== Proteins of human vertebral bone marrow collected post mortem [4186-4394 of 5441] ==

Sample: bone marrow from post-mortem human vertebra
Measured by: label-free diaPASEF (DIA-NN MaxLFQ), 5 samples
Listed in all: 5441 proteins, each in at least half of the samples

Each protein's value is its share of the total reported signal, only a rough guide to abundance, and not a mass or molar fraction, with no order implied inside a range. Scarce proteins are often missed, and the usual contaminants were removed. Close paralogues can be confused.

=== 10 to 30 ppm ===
{"Symbol": "ABCD1", "Description": "ATP-binding cassette sub-family D member 1"}
{"Symbol": "ABHD10", "Description": "Palmitoyl-protein thioesterase ABHD10, mitochondrial"}
{"Symbol": "ACACA", "Description": "Acetyl-CoA carboxylase 1"}
{"Symbol": "ACAN", "Description": "Aggrecan core protein"}
{"Symbol": "ACOT11", "Description": "Acyl-coenzyme A thioesterase 11"}
{"Symbol": "ACY1", "Description": "Aminoacylase-1"}
{"Symbol": "AFTPH", "Description": "Aftiphilin"}
{"Symbol": "AGAP2", "Description": "Arf-GAP with GTPase, ANK repeat and PH domain-containing protein 2"}
{"Symbol": "ALDH3B2", "Description": "Aldehyde dehydrogenase family 3 member B2"}
{"Symbol": "AMDHD2", "Description": "N-acetylglucosamine-6-phosphate deacetylase"}
{"Symbol": "AMT", "Description": "Aminomethyltransferase, mitochondrial"}
{"Symbol": "ANKRD28", "Description": "Serine/threonine-protein phosphatase 6 regulatory ankyrin repeat subunit A"}
{"Symbol": "AP3S1", "Description": "AP-3 complex subunit sigma-1"}
{"Symbol": "ARID2", "Description": "AT-rich interactive domain-containing protein 2"}
{"Symbol": "ARMC6", "Description": "Armadillo repeat-containing protein 6"}
{"Symbol": "ARVCF", "Description": "Splicing regulator ARVCF"}
{"Symbol": "ATP5PF", "Description": "ATP synthase peripheral stalk subunit F6, mitochondrial"}
{"Symbol": "ATP6AP2", "Description": "Renin receptor"}
{"Symbol": "ATXN10", "Description": "Ataxin-10"}
{"Symbol": "AUP1", "Description": "Lipid droplet-regulating VLDL assembly factor AUP1"}
{"Symbol": "BCS1L", "Description": "Mitochondrial chaperone BCS1"}
{"Symbol": "BLOC1S4", "Description": "Biogenesis of lysosome-related organelles complex 1 subunit 4"}
{"Symbol": "BTAF1", "Description": "TATA-binding protein-associated factor 172"}
{"Symbol": "C2CD5", "Description": "C2 domain-containing protein 5"}
{"Symbol": "CCDC183", "Description": "Coiled-coil domain-containing protein 183"}
{"Symbol": "CCDC93", "Description": "Coiled-coil domain-containing protein 93"}
{"Symbol": "CCNDBP1", "Description": "Cyclin-D1-binding protein 1"}
{"Symbol": "CDCA8", "Description": "Borealin"}
{"Symbol": "CDK5RAP2", "Description": "CDK5 regulatory subunit-associated protein 2"}
{"Symbol": "CENPT", "Description": "Centromere protein T"}
{"Symbol": "CEP250", "Description": "Centrosome-associated protein CEP250"}
{"Symbol": "CEP76", "Description": "Centrosomal protein of 76 kDa"}
{"Symbol": "CHORDC1", "Description": "Cysteine and histidine-rich domain-containing protein 1"}
{"Symbol": "CIAO3", "Description": "Cytosolic iron-sulfur assembly component 3"}
{"Symbol": "CIB1", "Description": "Calcium and integrin-binding protein 1"}
{"Symbol": "CKS1B", "Description": "Cyclin-dependent kinases regulatory subunit 1"}
{"Symbol": "CLK2", "Description": "Dual specificity protein kinase CLK2"}
{"Symbol": "CNTRL", "Description": "Centriolin"}
{"Symbol": "COL22A1", "Description": "Collagen alpha-1(XXII) chain"}
{"Symbol": "COMP", "Description": "Cartilage oligomeric matrix protein"}
{"Symbol": "CSGALNACT2", "Description": "Chondroitin sulfate N-acetylgalactosaminyltransferase 2"}
{"Symbol": "CYP27A1", "Description": "Sterol 26-hydroxylase, mitochondrial"}
{"Symbol": "CYP2D7/CYP2D6", "Description": "Cytochrome P450 2D7"}
{"Symbol": "DCAF5", "Description": "DDB1- and CUL4-associated factor 5"}
{"Symbol": "DCTN4", "Description": "Dynactin subunit 4"}
{"Symbol": "DDX41", "Description": "Probable ATP-dependent RNA helicase DDX41"}
{"Symbol": "DDX60", "Description": "Probable ATP-dependent RNA helicase DDX60"}
{"Symbol": "DECR2", "Description": "Peroxisomal 2,4-dienoyl-CoA reductase [(3E)-enoyl-CoA-producing]"}
{"Symbol": "DENND4C", "Description": "DENN domain-containing protein 4C"}
{"Symbol": "DHRSX", "Description": "Polyprenol dehydrogenase"}
{"Symbol": "DLG1", "Description": "Disks large homolog 1"}
{"Symbol": "DMXL2", "Description": "DmX-like protein 2"}
{"Symbol": "DNAJC17", "Description": "DnaJ homolog subfamily C member 17"}
{"Symbol": "DNMBP", "Description": "Dynamin-binding protein"}
{"Symbol": "DPP8", "Description": "Dipeptidyl peptidase 8"}
{"Symbol": "DRAP1", "Description": "Dr1-associated corepressor"}
{"Symbol": "DTD1", "Description": "D-aminoacyl-tRNA deacylase 1"}
{"Symbol": "DTD2", "Description": "D-aminoacyl-tRNA deacylase 2"}
{"Symbol": "DYM", "Description": "Dymeclin"}
{"Symbol": "E2F4", "Description": "Transcription factor E2F4"}
{"Symbol": "EHD3", "Description": "EH domain-containing protein 3"}
{"Symbol": "ELMOD2", "Description": "ELMO domain-containing protein 2"}
{"Symbol": "EPM2AIP1", "Description": "EPM2A-interacting protein 1"}
{"Symbol": "EPS15L1", "Description": "Epidermal growth factor receptor substrate 15-like 1"}
{"Symbol": "ERLIN1", "Description": "Erlin-1"}
{"Symbol": "EWSR1", "Description": "RNA-binding protein EWS"}
{"Symbol": "EXOC3L2", "Description": "Exocyst complex component 3-like protein 2"}
{"Symbol": "EXOC6", "Description": "Exocyst complex component 6"}
{"Symbol": "FAM107B", "Description": "Protein FAM107B"}
{"Symbol": "FANCD2", "Description": "Fanconi anemia group D2 protein"}
{"Symbol": "FANCI", "Description": "Fanconi anemia group I protein"}
{"Symbol": "FGFR1OP2", "Description": "FGFR1 oncogene partner 2"}
{"Symbol": "FIS1", "Description": "Mitochondrial fission 1 protein"}
{"Symbol": "FLCN", "Description": "Folliculin"}
{"Symbol": "FMC1", "Description": "Protein FMC1 homolog"}
{"Symbol": "GABARAPL1", "Description": "Gamma-aminobutyric acid receptor-associated protein-like 1"}
{"Symbol": "GHDC", "Description": "GH3 domain-containing protein"}
{"Symbol": "GID8", "Description": "Glucose-induced degradation protein 8 homolog"}
{"Symbol": "GIMAP5", "Description": "GTPase IMAP family member 5"}
{"Symbol": "GIMAP8", "Description": "GTPase IMAP family member 8"}
{"Symbol": "GINS3", "Description": "DNA replication complex GINS protein PSF3"}
{"Symbol": "GNA15", "Description": "Guanine nucleotide-binding protein subunit alpha-15"}
{"Symbol": "GNS", "Description": "N-acetylglucosamine-6-sulfatase"}
{"Symbol": "GOLIM4", "Description": "Golgi integral membrane protein 4"}
{"Symbol": "GOLM2", "Description": "Protein GOLM2"}
{"Symbol": "GSPT2", "Description": "Eukaryotic peptide chain release factor GTP-binding subunit ERF3B"}
{"Symbol": "GTF3C4", "Description": "General transcription factor 3C polypeptide 4"}
{"Symbol": "GXYLT1", "Description": "Glucoside xylosyltransferase 1"}
{"Symbol": "HAUS5", "Description": "HAUS augmin-like complex subunit 5"}
{"Symbol": "HDDC3", "Description": "Guanosine-3',5'-bis(diphosphate) 3'-pyrophosphohydrolase MESH1"}
{"Symbol": "HECTD3", "Description": "E3 ubiquitin-protein ligase HECTD3"}
{"Symbol": "HINT2", "Description": "Adenosine 5'-monophosphoramidase HINT2"}
{"Symbol": "HLA-B", "Description": "HLA class I histocompatibility antigen, B alpha chain"}
{"Symbol": "HSDL1", "Description": "Inactive hydroxysteroid dehydrogenase-like protein 1"}
{"Symbol": "ICMT", "Description": "Protein-S-isoprenylcysteine O-methyltransferase"}
{"Symbol": "IFI35", "Description": "Interferon-induced 35 kDa protein"}
{"Symbol": "IGHV5-51", "Description": "Immunoglobulin heavy variable 5-51"}
{"Symbol": "IGKV1-17", "Description": "Immunoglobulin kappa variable 1-17"}
{"Symbol": "IGLV3-16", "Description": "Immunoglobulin lambda variable 3-16"}
{"Symbol": "INTS10", "Description": "Integrator complex subunit 10"}
{"Symbol": "INTS6", "Description": "Integrator complex subunit 6"}
{"Symbol": "IRF8", "Description": "Interferon regulatory factor 8"}
{"Symbol": "ITCH", "Description": "E3 ubiquitin-protein ligase Itchy homolog"}
{"Symbol": "JAK1", "Description": "Tyrosine-protein kinase JAK1"}
{"Symbol": "KLHDC4", "Description": "Kelch domain-containing protein 4"}
{"Symbol": "KPNA1", "Description": "Importin subunit alpha-5"}
{"Symbol": "LMAN2L", "Description": "VIP36-like protein"}
{"Symbol": "LPGAT1", "Description": "Acyl-CoA:lysophosphatidylglycerol acyltransferase 1"}
{"Symbol": "LTV1", "Description": "Protein LTV1 homolog"}
{"Symbol": "MAEA", "Description": "E3 ubiquitin-protein transferase MAEA"}
{"Symbol": "MAPK7", "Description": "Mitogen-activated protein kinase 7"}
{"Symbol": "MED18", "Description": "Mediator of RNA polymerase II transcription subunit 18"}
{"Symbol": "MFN1", "Description": "Mitofusin-1"}
{"Symbol": "MIA3", "Description": "Transport and Golgi organization protein 1 homolog"}
{"Symbol": "MOB3A", "Description": "MOB kinase activator 3A"}
{"Symbol": "MRPL18", "Description": "Large ribosomal subunit protein uL18m"}
{"Symbol": "MRPS24", "Description": "Small ribosomal subunit protein uS3m"}
{"Symbol": "MSTO1", "Description": "Protein misato homolog 1"}
{"Symbol": "MT-ND5", "Description": "NADH-ubiquinone oxidoreductase chain 5"}
{"Symbol": "MYL1", "Description": "Myosin light chain 1/3, skeletal muscle isoform"}
{"Symbol": "NAT1", "Description": "Arylamine N-acetyltransferase 1"}
{"Symbol": "NCAPD3", "Description": "Condensin-2 complex subunit D3"}
{"Symbol": "NCAPH2", "Description": "Condensin-2 complex subunit H2"}
{"Symbol": "NFAM1", "Description": "NFAT activation molecule 1"}
{"Symbol": "NIP7", "Description": "60S ribosome subunit biogenesis protein NIP7 homolog"}
{"Symbol": "NRAS", "Description": "GTPase NRas"}
{"Symbol": "NRBP1", "Description": "Nuclear receptor-binding protein"}
{"Symbol": "NSMCE3", "Description": "Non-structural maintenance of chromosomes element 3 homolog"}
{"Symbol": "NSUN5", "Description": "28S rRNA (cytosine-C(5))-methyltransferase"}
{"Symbol": "NUF2", "Description": "Kinetochore protein Nuf2"}
{"Symbol": "OPLAH", "Description": "5-oxoprolinase"}
{"Symbol": "ORC5", "Description": "Origin recognition complex subunit 5"}
{"Symbol": "OTUD4", "Description": "OTU domain-containing protein 4"}
{"Symbol": "OXCT1", "Description": "Succinyl-CoA:3-ketoacid coenzyme A transferase 1, mitochondrial"}
{"Symbol": "PAK1IP1", "Description": "p21-activated protein kinase-interacting protein 1"}
{"Symbol": "PANK2", "Description": "Pantothenate kinase 2, mitochondrial"}
{"Symbol": "PARVA", "Description": "Alpha-parvin"}
{"Symbol": "PCID2", "Description": "PCI domain-containing protein 2"}
{"Symbol": "PCNP", "Description": "PEST proteolytic signal-containing nuclear protein"}
{"Symbol": "PDCL3", "Description": "Phosducin-like protein 3"}
{"Symbol": "PECR", "Description": "Peroxisomal trans-2-enoyl-CoA reductase"}
{"Symbol": "PIEZO1", "Description": "Piezo-type mechanosensitive ion channel component 1"}
{"Symbol": "PIGG", "Description": "GPI ethanolamine phosphate transferase 2, catalytic subunit"}
{"Symbol": "PIP5K1C", "Description": "Phosphatidylinositol 4-phosphate 5-kinase type-1 gamma"}
{"Symbol": "PKMYT1", "Description": "Membrane-associated tyrosine- and threonine-specific cdc2-inhibitory kinase"}
{"Symbol": "POLR2G", "Description": "DNA-directed RNA polymerase II subunit RPB7"}
{"Symbol": "PPM1A", "Description": "Protein phosphatase 1A"}
{"Symbol": "PPM1G", "Description": "Protein phosphatase 1G"}
{"Symbol": "PPP2R2A", "Description": "Serine/threonine-protein phosphatase 2A 55 kDa regulatory subunit B alpha isoform"}
{"Symbol": "PRPF18", "Description": "Pre-mRNA-splicing factor 18"}
{"Symbol": "PRPF38B", "Description": "Pre-mRNA-splicing factor 38B"}
{"Symbol": "PRRC1", "Description": "Protein PRRC1"}
{"Symbol": "PTGIS", "Description": "Prostacyclin synthase"}
{"Symbol": "PURB", "Description": "Transcriptional regulator protein Pur-beta"}
{"Symbol": "PXMP2", "Description": "Peroxisomal membrane protein 2"}
{"Symbol": "RAB24", "Description": "Ras-related protein Rab-24"}
{"Symbol": "RABEP2", "Description": "Rab GTPase-binding effector protein 2"}
{"Symbol": "RBM26", "Description": "RNA-binding protein 26"}
{"Symbol": "RBM7", "Description": "RNA-binding protein 7"}
{"Symbol": "RCOR1", "Description": "REST corepressor 1"}
{"Symbol": "RELCH", "Description": "RAB11-binding protein RELCH"}
{"Symbol": "RFLNB", "Description": "Refilin-B"}
{"Symbol": "RFT1", "Description": "Man(5)GlcNAc(2)-PP-dolichol translocation protein RFT1"}
{"Symbol": "RTF1", "Description": "RNA polymerase-associated protein RTF1 homolog"}
{"Symbol": "RYR2", "Description": "Ryanodine receptor 2"}
{"Symbol": "SCRN1", "Description": "Secernin-1"}
{"Symbol": "SEH1L", "Description": "Nucleoporin SEH1"}
{"Symbol": "SERPINE1", "Description": "Plasminogen activator inhibitor 1"}
{"Symbol": "SGF29", "Description": "SAGA-associated factor 29"}
{"Symbol": "SHPK", "Description": "Sedoheptulokinase"}
{"Symbol": "SMARCAD1", "Description": "SWI/SNF-related matrix-associated actin-dependent regulator of chromatin subfamily A containing DEAD/H box 1"}
{"Symbol": "SPC25", "Description": "Kinetochore protein Spc25"}
{"Symbol": "SPR", "Description": "Sepiapterin reductase"}
{"Symbol": "SRP68", "Description": "Signal recognition particle subunit SRP68"}
{"Symbol": "STK17A", "Description": "Serine/threonine-protein kinase 17A"}
{"Symbol": "STX18", "Description": "Syntaxin-18"}
{"Symbol": "SUPT5H", "Description": "Transcription elongation factor SPT5"}
{"Symbol": "TBC1D1", "Description": "TBC1 domain family member 1"}
{"Symbol": "TBC1D22A", "Description": "TBC1 domain family member 22A"}
{"Symbol": "TEC", "Description": "Tyrosine-protein kinase Tec"}
{"Symbol": "TEX2", "Description": "Testis-expressed protein 2"}
{"Symbol": "TEX264", "Description": "Testis-expressed protein 264"}
{"Symbol": "TGFBR2", "Description": "TGF-beta receptor type-2"}
{"Symbol": "TGS1", "Description": "Trimethylguanosine synthase"}
{"Symbol": "TIGAR", "Description": "Fructose-2,6-bisphosphatase TIGAR"}
{"Symbol": "TIMELESS", "Description": "Protein timeless homolog"}
{"Symbol": "TIMP1", "Description": "Metalloproteinase inhibitor 1"}
{"Symbol": "TK1", "Description": "Thymidine kinase, cytosolic"}
{"Symbol": "TM9SF1", "Description": "Transmembrane 9 superfamily member 1"}
{"Symbol": "TNIP2", "Description": "TNFAIP3-interacting protein 2"}
{"Symbol": "TRAF3IP3", "Description": "TRAF3-interacting JNK-activating modulator"}
{"Symbol": "TRAPPC9", "Description": "Trafficking protein particle complex subunit 9"}
{"Symbol": "TRIM24", "Description": "Transcription intermediary factor 1-alpha"}
{"Symbol": "TTC4", "Description": "Tetratricopeptide repeat protein 4"}
{"Symbol": "UBE2A", "Description": "Ubiquitin-conjugating enzyme E2 A"}
{"Symbol": "UBE2T", "Description": "Ubiquitin-conjugating enzyme E2 T"}
{"Symbol": "UBE3A", "Description": "Ubiquitin-protein ligase E3A"}
{"Symbol": "UGCG", "Description": "Ceramide glucosyltransferase"}
{"Symbol": "USF1", "Description": "Upstream stimulatory factor 1"}
{"Symbol": "VBP1", "Description": "Prefoldin subunit 3"}
{"Symbol": "VPS35L", "Description": "VPS35 endosomal protein-sorting factor-like"}
{"Symbol": "VPS41", "Description": "Vacuolar protein sorting-associated protein 41 homolog"}
{"Symbol": "WDTC1", "Description": "WD and tetratricopeptide repeats protein 1"}
{"Symbol": "YME1L1", "Description": "ATP-dependent zinc metalloprotease YME1L1"}
{"Symbol": "ZC3H14", "Description": "Zinc finger CCCH domain-containing protein 14"}
{"Symbol": "ZC3H18", "Description": "Zinc finger CCCH domain-containing protein 18"}
{"Symbol": "ZC3HC1", "Description": "Zinc finger C3HC-type protein 1"}
{"Symbol": "ZNF629", "Description": "Zinc finger protein 629"}
{"Symbol": "ZNG1F/ZNG1C/ZNG1E", "Description": "Zinc-regulated GTPase metalloprotein activator 1F"}